# Rattus norvegicus Rnf14 – RBR-type E3 ubiquitin transferase

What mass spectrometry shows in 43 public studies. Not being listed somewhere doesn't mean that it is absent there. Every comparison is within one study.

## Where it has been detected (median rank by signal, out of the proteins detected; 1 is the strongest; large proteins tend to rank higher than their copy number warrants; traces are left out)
• hippocampus — rank 750 of 4400 (9 studies, middle half 660 to 850)
• trigeminal ganglion — rank 780 of 4800 (1 study)
• medial amygdala — rank 850 of 4500 (1 study)
• frontal cortex — rank 960 of 5800 (2 studies, 780 to 1100)
• visual cortex — rank 570 of 1900 (1 study)
• cerebellar white matter — rank 1100 of 4900 (1 study)
• neocortex — rank 930 of 3300 (1 study)
• cortical neurons — rank 1100 of 4700 (1 study)
• nucleus accumbens — rank 1300 of 5900 (2 studies, 760 to 1800)
• medial prefrontal cortex — rank 1200 of 4500 (1 study)
• cerebellum molecular layer — rank 1300 of 5100 (1 study)
• neurointermediate lobe of pituitary — rank 1700 of 7400 (2 studies, 1500 to 2000)
• brain — rank 1300 of 3600 (4 studies, 860 to 1500)
• PC12 cells — rank 1400 of 3700 (2 studies, 1300 to 1500)
• cultured neuronal cells — rank 1900 of 6300 (1 study)
• spinal dorsal horn — rank 980 of 1700 (1 study)
• cerebral cortex — rank 1700 of 3900 (1 study)
• cardiomyocytes — rank 2100 of 5500 (1 study)
• heart left ventricle — rank 2000 of 3300 (1 study)
• liver — rank 2300 of 3700 (2 studies, 2100 to 2400)
• INS-1E cells — rank 3800 of 10000 (1 study)
• NR8383 cells — rank 3000 of 6000 (1 study)
• left atrium — rank 3000 of 5600 (1 study)
• right ventricle — rank 2900 of 5300 (1 study)
• heart — rank 2800 of 4600 (3 studies, 2700 to 3300)
• right atrium — rank 3200 of 5700 (1 study)
• left ventricle — rank 3200 of 5400 (1 study)
• INS-1 cells — rank 3200 of 5000 (1 study)
• bone marrow mesenchymal stromal cells — rank 4300 of 7300 (1 study)
• primitive heart tube — rank 4300 of 7100 (1 study)

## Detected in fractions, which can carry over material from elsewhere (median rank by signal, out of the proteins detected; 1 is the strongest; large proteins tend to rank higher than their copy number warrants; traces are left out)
• frontal cortex, synaptosomes — rank 1100 of 6700 (1 study)

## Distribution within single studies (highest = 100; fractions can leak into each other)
• fractions of INS-1E cells: cytoplasm 100, whole 41, nucleus 4, membranes 3

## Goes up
• 1 day of differentiation vs undifferentiated myoblasts [membrane-enriched fraction of rat L6 myoblast cell line differentiated into myotubes]: 1.4x (n=3)
• 3 days of differentiation vs undifferentiated myoblasts [membrane-enriched fraction of rat L6 myoblast cell line differentiated into myotubes]: 2.1x (n=3)
• 7-day myotubes vs undifferentiated myoblasts [membrane-enriched fraction of rat L6 myoblast cell line differentiated into myotubes]: 2.2x (n=3)
• morphine (10 mg/kg daily, 10 days) vs saline control [liver microsomal fraction of adult male Wistar rats]: 1.8x (n=3)

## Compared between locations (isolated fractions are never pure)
• cytoplasm vs total lysate [Rattus norvegicus INS-1E cells]: 1.6x higher (n=3)
• membrane fraction vs total lysate [Rattus norvegicus INS-1E cells]: 11x lower (n=3)
• nucleus vs total lysate [Rattus norvegicus INS-1E cells]: 11x lower (n=3)